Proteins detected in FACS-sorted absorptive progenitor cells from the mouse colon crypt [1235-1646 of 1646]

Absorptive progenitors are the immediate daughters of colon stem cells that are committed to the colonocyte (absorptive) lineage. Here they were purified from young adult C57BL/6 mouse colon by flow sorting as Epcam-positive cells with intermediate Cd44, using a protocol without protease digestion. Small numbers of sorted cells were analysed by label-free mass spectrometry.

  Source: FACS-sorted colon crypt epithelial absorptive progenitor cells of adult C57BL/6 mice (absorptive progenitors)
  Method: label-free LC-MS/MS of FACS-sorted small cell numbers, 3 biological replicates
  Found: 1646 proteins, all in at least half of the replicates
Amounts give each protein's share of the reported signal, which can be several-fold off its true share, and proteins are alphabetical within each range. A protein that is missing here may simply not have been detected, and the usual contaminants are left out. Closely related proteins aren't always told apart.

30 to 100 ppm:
Acetoacetyl-CoA synthetase (Aacs); Isobutyryl-CoA dehydrogenase, mitochondrial (Acad8); Acyl-coenzyme A thioesterase 2, mitochondrial (Acot2); Malonate--CoA ligase ACSF3, mitochondrial (Acsf3); Acetyl-coenzyme A synthetase, cytoplasmic (Acss2); CD166 antigen (Alcam); Succinate-semialdehyde dehydrogenase, mitochondrial (Aldh5a1); Methylmalonate-semialdehyde/malonate-semialdehyde dehydrogenase [acylating], mitochondrial (Aldh6a1); Acidic leucine-rich nuclear phosphoprotein 32 family member E (Anp32e); Adipocyte plasma membrane-associated protein (Apmap); Arginine and glutamate-rich protein 1 (Arglu1); Actin-related protein 2/3 complex subunit 5 (Arpc5); Ataxin-2-like protein (Atxn2l); Large proline-rich protein BAG6 (Bag6).
Apoptosis regulator BAX (Bax); Pre-mRNA-splicing factor SPF27 (Bcas2); Apoptosis facilitator Bcl-2-like protein 14 (Bcl2l14); Calcium/calmodulin-dependent protein kinase type II subunit delta (Camk2d); Calcium-regulated heat stable protein 1 (Carhsp1); Cell division cycle and apoptosis regulator protein 1 (Ccar1); Craniofacial development protein 1 (Cfdp1); Calcineurin B homologous protein 1 (Chp1); Anamorsin (Ciapin1); Creatine kinase B-type (Ckb); Putative lipid scramblase CLPTM1 (Clptm1); COP9 signalosome complex subunit 4 (Cops4); COP9 signalosome complex subunit 7a (Cops7a); Cytochrome c oxidase assembly protein COX20, mitochondrial (Cox20).
Oxygen-dependent coproporphyrinogen-III oxidase, mitochondrial (Cpox); Cathepsin B (Ctsb); Cathepsin S (Ctss); Cathepsin Z (Ctsz); Spliceosome-associated protein CWC15 homolog (Cwc15); Coxsackievirus and adenovirus receptor homolog (Cxadr); Small ribosomal subunit protein mS29 (Dap3); DAZ-associated protein 1 (Dazap1); Drebrin-like protein (Dbnl); L-xylulose reductase (Dcxr); ATP-dependent RNA helicase DDX39A (Ddx39a); ATP-dependent RNA helicase DDX42 (Ddx42); Dihydrofolate reductase (Dhfr); Dihydroorotate dehydrogenase (quinone), mitochondrial (Dhodh).
Dehydrogenase/reductase SDR family member 7B (Dhrs7b); DnaJ homolog subfamily A member 3, mitochondrial (Dnaja3); Cytoplasmic dynein 1 light intermediate chain 2 (Dync1li2); Enoyl-CoA delta isomerase 2 (Eci2); Eukaryotic translation initiation factor 4 gamma 2 (Eif4g2); FAS-associated factor 2 (Faf2); NADPH:adrenodoxin oxidoreductase, mitochondrial (Fdxr); Flap endonuclease 1 (Fen1); Peptidyl-prolyl cis-trans isomerase FKBP3 (Fkbp3); Protein flightless-1 homolog (Flii); Ferritin heavy chain (Fth1); Polypeptide N-acetylgalactosaminyltransferase 4 (Galnt4); Glutaminase kidney isoform, mitochondrial (Gls); Golgin subfamily A member 5 (Golga5).
Growth factor receptor-bound protein 2 (Grb2); Glutathione S-transferase kappa 1 (Gstk1); Glutathione S-transferase theta-2 (Gstt2); Hydroxyacylglutathione hydrolase, mitochondrial (Hagh); Beta-hexosaminidase subunit alpha (Hexa); Hexokinase-2 (Hk2); Estradiol 17-beta-dehydrogenase 11 (Hsd17b11); 3 beta-hydroxysteroid dehydrogenase/Delta 5-->4-isomerase type 3 (Hsd3b3/Hsd3b6/Hsd3b2); Heat shock 70 kDa protein 4L (Hspa4l); Heat shock protein beta-1 (Hspb1); Isoleucine--tRNA ligase, cytoplasmic (Iars1); Protein Red (Ik); Immunity-related GTPase family M protein 1 (Irgm1); Integrin alpha-2 (Itga2).
Inosine triphosphate pyrophosphatase (Itpa); Inositol 1,4,5-trisphosphate-gated calcium channel ITPR3 (Itpr3); Kinectin (Ktn1); Ragulator complex protein LAMTOR1 (Lamtor1); Ragulator complex protein LAMTOR3 (Lamtor3); Leucine--tRNA ligase, cytoplasmic (Lars1); DNA ligase 1 (Lig1); Leucine-rich repeat-containing protein 47 (Lrrc47); U6 snRNA-associated Sm-like protein LSm3 (Lsm3); Lipolysis-stimulated lipoprotein receptor (Lsr); Acyl-protein thioesterase 1 (Lypla1); Dolichyl-diphosphooligosaccharide--protein glycosyltransferase subunit MAGT1 (Magt1); Protein MAL2 (Mal2); Ensconsin (Map7).
Magnesium-dependent phosphatase 1 (Mdp1); Large ribosomal subunit protein uL15m (Mrpl15); Large ribosomal subunit protein bL27m (Mrpl27); Large ribosomal subunit protein mL37 (Mrpl37); Large ribosomal subunit protein mL41 (Mrpl41); Large ribosomal subunit protein mL45 (Mrpl45); Large ribosomal subunit protein mL62 (Mrpl58); Small ribosomal subunit protein bS1m (Mrps28); Small ribosomal subunit protein uS7m (Mrps7); Unconventional myosin-Ib (Myo1b); Alpha-soluble NSF attachment protein (Napa); Protein NDRG2 (Ndrg2); NADH dehydrogenase [ubiquinone] iron-sulfur protein 7, mitochondrial (Ndufs7); MKI67 FHA domain-interacting nucleolar phosphoprotein (Nifk).
Omega-amidase NIT2 (Nit2); Nucleoside diphosphate kinase B (Nme2); 28S rRNA (cytosine-C(5))-methyltransferase (Nop2); Cleavage and polyadenylation specificity factor subunit 5 (Nudt21); 3-oxoacyl-[acyl-carrier-protein] synthase, mitochondrial (Oxsm); Poly [ADP-ribose] polymerase 1 (Parp1); PDZ and LIM domain protein 3 (Pdlim3); ATP-dependent 6-phosphofructokinase, platelet type (Pfkp); Serine/threonine-protein phosphatase PGAM5, mitochondrial (Pgam5); Plakophilin-3 (Pkp3); DNA-directed RNA polymerase II subunit RPB1 (Polr2a); DNA-directed RNA polymerase II subunit RPB2 (Polr2b); Serum paraoxonase/lactonase 3 (Pon3); Peptidyl-prolyl cis-trans isomerase D (Ppid).
Protein phosphatase 1G (Ppm1g); Serine/threonine-protein phosphatase 2A 55 kDa regulatory subunit B alpha isoform (Ppp2r2a); Prolactin regulatory element-binding protein (PREB_MOUSE); Proteasome subunit beta type-10 (Psmb10); Ras-related protein Rab-25 (Rab25); Ras-related protein Ral-A (Rala); Replication factor C subunit 5 (Rfc5); Rho-related GTP-binding protein RhoG (Rhog); Ribosomal protein eL22-like 1 (Rpl22l1); Phosphatidylinositol-3-phosphatase SAC1 (Sacm1l); Stromal cell-derived factor 2-like protein 1 (Sdf2l1); Protein transport protein Sec23A (Sec23a); Septin-11 (Septin11); Splicing factor 3B subunit 4 (Sf3b4).
SH3 domain-binding glutamic acid-rich-like protein 2 (Sh3bgrl2); SAFB-like transcription modulator (Sltm); SWI/SNF complex subunit SMARCC2 (Smarcc2); Signal recognition particle subunit SRP68 (Srp68); Single-stranded DNA-binding protein, mitochondrial (Ssbp1); Transcription elongation factor SPT5 (Supt5h); 182 kDa tankyrase-1-binding protein (Tnks1bp1); Mitochondrial import receptor subunit TOM22 homolog (Tomm22); Trafficking protein particle complex subunit 3 (Trappc3); Multifunctional methyltransferase subunit TRM112-like protein (Trmt112); Tumor protein p53-inducible protein 11 (Trp53i11); Ubiquitin-associated protein 2 (Ubap2); UBX domain-containing protein 1 (Ubxn1); Ubiquitin-fold modifier-conjugating enzyme 1 (Ufc1).
Ubiquitin-fold modifier 1 (Ufm1); Uridine 5'-monophosphate synthase (Umps); Up-regulated during skeletal muscle growth protein 5 (USMG5_MOUSE); Vacuolar protein sorting-associated protein 4B (Vps4b); WD repeat-containing protein 43 (Wdr43).

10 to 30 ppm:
4-aminobutyrate aminotransferase, mitochondrial (Abat); ATP-binding cassette sub-family F member 2 (Abcf2); Golgi resident protein GCP60 (Acbd3); Acyl-CoA-binding domain-containing protein 5 (Acbd5); Acyl-coenzyme A thioesterase 13 (Acot13); Long-chain-fatty-acid--CoA ligase 5 (Acsl5); Beta-centractin (Actr1b); Activity-dependent neuroprotector homeobox protein (Adnp).
Adenylosuccinate synthetase isozyme 2 (Adss2); Alkyldihydroxyacetonephosphate synthase, peroxisomal (Agps); Albumin (Alb); Annexin A6 (Anxa6); AP-3 complex subunit beta-1 (Ap3b1); DCC-interacting protein 13-beta (Appl2); ADP-ribosylation factor 6 (Arf6); ADP-ribosylation factor GTPase-activating protein 2 (Arfgap2).
Armadillo repeat-containing protein 10 (Armc10); Acid ceramidase (Asah1); Argininosuccinate lyase (Asl); Aspartyl/asparaginyl beta-hydroxylase (Asph); Outer mitochondrial transmembrane helix translocase (Atad1); Atlastin-2 (Atl2); Endoplasmic reticulum transmembrane helix translocase (Atp13a1); V-type proton ATPase subunit H (Atp6v1h).
Lipid droplet-regulating VLDL assembly factor AUP1 (Aup1); Tyrosine-protein kinase BAZ1B (Baz1b); Bleomycin hydrolase (Blmh); BolA-like protein 1 (Bola1); Calpain-13 (Capn13); Calpain small subunit 1 (Capns1); 3-oxoacyl-[acyl-carrier-protein] reductase (Cbr4); Calcium homeostasis endoplasmic reticulum protein (Cherp).
Calmin (Clmn); Protein canopy homolog 3 (Cnpy3); Bifunctional coenzyme A synthase (Coasy); Procollagen galactosyltransferase 1 (Colgalt1); Catechol O-methyltransferase (Comt); COP9 signalosome complex subunit 8 (Cops8); 2-methoxy-6-polyprenyl-1,4-benzoquinol methylase, mitochondrial (Coq5); Coronin-2A (Coro2a).
Carboxypeptidase D (Cpd); Cleavage and polyadenylation specificity factor subunit 1 (Cpsf1); Crooked neck-like protein 1 (Crnkl1); Cold shock domain-containing protein E1 (Csde1); Casein kinase I isoform alpha (Csnk1a1); Cholesterol 24-hydroxylase (Cyp46a1); Dolichyl-diphosphooligosaccharide--protein glycosyltransferase subunit DAD1 (Dad1); Dephospho-CoA kinase domain-containing protein (Dcakd).
dCTP pyrophosphatase 1 (Dctpp1); ATP-dependent RNA helicase DDX19A (Ddx19a); D-glutamate cyclase, mitochondrial (Dglucy); DnaJ homolog subfamily C member 7 (Dnajc7); DnaJ homolog subfamily C member 8 (Dnajc8); Deoxynucleotidyltransferase terminal-interacting protein 2 (Dnttip2); Developmentally-regulated GTP-binding protein 1 (Drg1); Thymidylate kinase (Dtymk).
Cytoplasmic dynein 1 light intermediate chain 1 (Dync1li1); Ephrin-B1 (Efnb1); Translation initiation factor eIF2B subunit delta (Eif2b4); Elongin-B (Elob); Elongin-C (Eloc); ER membrane protein complex subunit 1 (Emc1); Endonuclease G, mitochondrial (Endog); Band 4.1-like protein 1 (Epb41l1).
Epidermal growth factor receptor kinase substrate 8-like protein 2 (Eps8l2); Erbin (Erbin); Endoplasmic reticulum metallopeptidase 1 (Ermp1); Extended synaptotagmin-2 (Esyt2); Fatty acid-binding protein, adipocyte (Fabp4); Protein Noxp20 (Fam114a1); Protein FAM83H (Fam83h); Pre-mRNA 3'-end-processing factor FIP1 (Fip1l1).
Peptidyl-prolyl cis-trans isomerase FKBP8 (Fkbp8); Fragile X messenger ribonucleoprotein 1 (Fmr1); Tissue alpha-L-fucosidase (Fuca1); Galactose-3-O-sulfotransferase 2 (Gal3st2); Galactokinase (Galk1); Galactose mutarotase (Galm); Transcriptional repressor p66-beta (Gatad2b); Glutamate--cysteine ligase regulatory subunit (Gclm).
Stalled ribosome sensor GCN1 (Gcn1); Beta-1,3-galactosyl-O-glycosyl-glycoprotein beta-1,6-N-acetylglucosaminyltransferase 3 (Gcnt3); Golgi reassembly-stacking protein 2 (Gorasp2); Gasdermin-C3 (Gsdmc3); Maleylacetoacetate isomerase (Gstz1); General transcription factor IIF subunit 1 (Gtf2f1); General transcription factor II-I (Gtf2i); Guanylate kinase (Guk1).
Hephaestin (Heph); Heme oxygenase 2 (Hmox2); Protein Hook homolog 1 (Hook1); Heat shock 70 kDa protein 14 (Hspa14); Serine protease HTRA2, mitochondrial (Htra2); E3 ubiquitin-protein ligase HUWE1 (Huwe1); Iron-sulfur cluster assembly factor IBA57, mitochondrial (Iba57); Isopentenyl-diphosphate Delta-isomerase 1 (Idi1).
Cation-independent mannose-6-phosphate receptor (Igf2r); Iron-sulfur cluster assembly 2 homolog, mitochondrial (Isca2); Isochorismatase domain-containing protein 2A (Isoc2a); Integrin alpha-3 (Itga3); Jupiter microtubule associated homolog 2 (Jpt2); Kinesin-like protein KIF1A (Kif1a/Kif1c/Kif1b); Krueppel-like factor 5 (Klf5); La-related protein 4 (Larp4).
Inner nuclear membrane protein Man1 (Lemd3); Alpha-2-macroglobulin receptor-associated protein (Lrpap1); Leucine-rich repeat flightless-interacting protein 1 (Lrrfip1); Leucine-rich repeat flightless-interacting protein 2 (Lrrfip2); Alpha-mannosidase 2 (Man2a1); Lysosomal alpha-mannosidase (Man2b1); Methyl-CpG-binding domain protein 2 (Mbd2); Protein MEMO1 (Memo1).
Methionine aminopeptidase 2 (Metap2); Methyltransferase-like 26 (Mettl26); Protein MIX23 (Mix23); MKL/myocardin-like protein 2 (MKL2_MOUSE); MOB kinase activator 1B (Mob1b/Mob1a); Large ribosomal subunit protein uL24m (Mrpl24); Large ribosomal subunit protein mL39 (Mrpl39); Large ribosomal subunit protein uL4m (Mrpl4).
Large ribosomal subunit protein mL50 (Mrpl50); Large ribosomal subunit protein bL9m (Mrpl9); Small ribosomal subunit protein uS15m (Mrps15); Small ribosomal subunit protein mS34 (Mrps34); Small ribosomal subunit protein uS9m (Mrps9); Ribosome-recycling factor, mitochondrial (Mrrf); DNA mismatch repair protein Msh6 (Msh6); RNA-binding protein Musashi homolog 2 (Msi2).
MYG1 exonuclease (Myg1); Unconventional myosin-Vb (Myo5b); Unconventional myosin-VIIb (Myo7b); N-alpha-acetyltransferase 10 (Naa10/Naa11); RNA cytidine acetyltransferase (Nat10); NADH dehydrogenase [ubiquinone] iron-sulfur protein 5 (Ndufs5); NHL repeat-containing protein 3 (Nhlrc3); Neurolysin, mitochondrial (Nln).
Glycylpeptide N-tetradecanoyltransferase 1 (Nmt1); Cytosolic 5'-nucleotidase 3A (Nt5c3a); Acyl-coenzyme A diphosphatase NUDT19 (Nudt19); FMR1-interacting protein NUFIP2 (Nufip2); Nuclear pore complex protein Nup133 (Nup133); Nuclear pore membrane glycoprotein 210 (Nup210); Nuclear pore complex protein Nup214 (Nup214); Osteoclast-stimulating factor 1 (Ostf1).
Serine/threonine-protein kinase OSR1 (Oxsr1); Protein kinase C and casein kinase substrate in neurons protein 2 (Pacsin2); Platelet-activating factor acetylhydrolase IB subunit beta (Pafah1b1); Protein-L-isoaspartate(D-aspartate) O-methyltransferase (Pcmt1); Protein RRP5 homolog (Pdcd11); Programmed cell death protein 5 (Pdcd5); [Pyruvate dehydrogenase (acetyl-transferring)] kinase isozyme 3, mitochondrial (Pdk3); Sister chromatid cohesion protein PDS5 homolog B (Pds5b).
Xaa-Pro dipeptidase (Pepd); Pescadillo homolog (Pes1); Prefoldin subunit 1 (Pfdn1); Prefoldin subunit 6 (Pfdn6); Phosphatidylinositol-binding clathrin assembly protein (Picalm); Plakophilin-1 (Pkp1); Phospholipase A-2-activating protein (Plaa); Phospholipase B-like 1 (Plbd1).
Pleckstrin homology domain-containing family A member 7 (Plekha7); Pyridoxal phosphate homeostasis protein (Plpbp); Pleiotropic regulator 1 (Plrg1); Mitochondrial-processing peptidase subunit beta (Pmpcb); Pinin (Pnn); Polyribonucleotide nucleotidyltransferase 1, mitochondrial (Pnpt1); DNA polymerase delta subunit 2 (Pold2); Serine/threonine-protein phosphatase PP1-gamma catalytic subunit (Ppp1cc).
Protein phosphatase 1 regulatory subunit 7 (Ppp1r7); Polyglutamine-binding protein 1 (Pqbp1); 5'-AMP-activated protein kinase subunit gamma-1 (Prkag1); Protein arginine N-methyltransferase 1 (Prmt1); Serine/threonine-protein kinase PRP4 homolog (PRP4B_MOUSE); U4/U6 small nuclear ribonucleoprotein Prp3 (Prpf3); U4/U6 small nuclear ribonucleoprotein Prp31 (Prpf31); Protein PRRC2A (Prrc2a).
PC4 and SFRS1-interacting protein (Psip1); 26S proteasome non-ATPase regulatory subunit 13 (Psmd13); 26S proteasome non-ATPase regulatory subunit 4 (Psmd4); 26S proteasome non-ATPase regulatory subunit 5 (Psmd5); Small ribosomal subunit protein mS39 (Ptcd3); Partner of Y14 and mago (Pym1); Ras-related protein Rab-5A (Rab5a); RNA-binding protein 10 (Rbm10).
Splicing factor 45 (Rbm17); Resistin-like beta (Retnlb); Replication factor C subunit 2 (Rfc2); Regulator of microtubule dynamics protein 3 (Rmdn3); SUMO-activating enzyme subunit 1 (Sae1); Serine--tRNA ligase, mitochondrial (Sars2); DNA-binding protein SATB2 (Satb2); Ribosome maturation protein SBDS (Sbds).
Secretory carrier-associated membrane protein 1 (Scamp1); Secretory carrier-associated membrane protein 2 (Scamp2); 45 kDa calcium-binding protein (Sdf4); SEC23-interacting protein (Sec23ip); Selenoprotein F (Selenof); Selenide, water dikinase 1 (Sephs1); Serine hydrolase-like protein (Serhl); Splicing factor 3A subunit 2 (Sf3a2).
Mitochondrial carnitine/acylcarnitine carrier protein (Slc25a20); Zinc transporter ZIP11 (Slc39a11); Stromal membrane-associated protein 1 (Smap1); SWI/SNF-related matrix-associated actin-dependent regulator of chromatin subfamily B member 1 (Smarcb1); SWI/SNF complex subunit SMARCC1 (Smarcc1); SWI/SNF-related matrix-associated actin-dependent regulator of chromatin subfamily E member 1 (Smarce1); Structural maintenance of chromosomes protein 2 (Smc2); Structural maintenance of chromosomes protein 4 (Smc4).
Protein SON (Son); Metalloreductase STEAP3 (Steap3); Striatin (Strn); Dolichyl-diphosphooligosaccharide--protein glycosyltransferase subunit STT3B (Stt3b); Syntaxin-12 (Stx12); Syntaxin-7 (Stx7); Translational activator of cytochrome c oxidase 1 (Taco1); Threonine--tRNA ligase, mitochondrial (Tars2).
Tax1-binding protein 3 (Tax1bp3); Transducin beta-like protein 2 (Tbl2); Transcription elongation regulator 1 (Tcerg1); Protein-glutamine gamma-glutamyltransferase 2 (Tgm2); Thimet oligopeptidase (Thop1); Tight junction protein ZO-3 (Tjp3); Transmembrane 9 superfamily member 3 (Tm9sf3); Calcium load-activated calcium channel (Tmco1).
Transmembrane protein 43 (Tmem43); Transportin-1 (Tnpo1/Tnpo2); DNA topoisomerase 2-beta (Top2b); Tripeptidyl-peptidase 1 (Tpp1); Tubulin polymerization-promoting protein family member 3 (Tppp3); Transformer-2 protein homolog alpha (Tra2a); Elongation factor Ts, mitochondrial (Tsfm); Thioredoxin reductase 2, mitochondrial (Txnrd2).
SUMO-activating enzyme subunit 2 (Uba2); Ubiquitin-conjugating enzyme E2 K (Ube2k); E3 ubiquitin-protein ligase UBR4 (Ubr4); Ubiquitin carboxyl-terminal hydrolase isozyme L5 (Uchl5); E3 UFM1-protein ligase 1 (Ufl1); UDP-glucuronosyltransferase 1A1 (Ugt1a1/Ugt1a9/Ugt1a2); Ribonuclease UK114 (UK114_MOUSE); Ubiquitin carboxyl-terminal hydrolase 10 (Usp10).
U3 small nucleolar RNA-associated protein 18 homolog (Utp18); Intermembrane lipid transfer protein VPS13A (Vps13a); Vacuolar protein sorting-associated protein 26A (Vps26a); Vacuolar protein sorting-associated protein 26B (Vps26b); Vacuolar protein sorting-associated protein 29 (Vps29); von Willebrand factor A domain-containing protein 5A (Vwa5a); Actin-binding protein WASF2 (Wasf2); Xaa-Pro aminopeptidase 1 (Xpnpep1).
Zinc finger CCCH domain-containing protein 11A (Zc3h11a); Zinc finger CCCH domain-containing protein 15 (Zc3h15); Zinc finger protein 22 (Znf22); DBIRD complex subunit ZNF326 (Znf326); Zyxin (Zyx).

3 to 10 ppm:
Corrinoid adenosyltransferase MMAB (Mmab); Probable aminopeptidase NPEPL1 (Npepl1); ADP-sugar pyrophosphatase (Nudt5); UDP-N-acetylglucosamine--peptide N-acetylglucosaminyltransferase 110 kDa subunit (Ogt); Protein PBDC1 (Pbdc1); [Pyruvate dehydrogenase (acetyl-transferring)] kinase isozyme 1, mitochondrial (Pdk1); Peptidyl-prolyl cis-trans isomerase NIMA-interacting 1 (Pin1); Phospholipase D1 (Pld1); Bifunctional polynucleotide phosphatase/kinase (Pnkp); Protein phosphatase 1B (Ppm1b); cAMP-dependent protein kinase catalytic subunit alpha (Prkaca); Queuine tRNA-ribosyltransferase catalytic subunit 1 (Qtrt1); Sphingosine kinase 2 (Sphk2); Zinc finger CCHC domain-containing protein 8 (Zcchc8).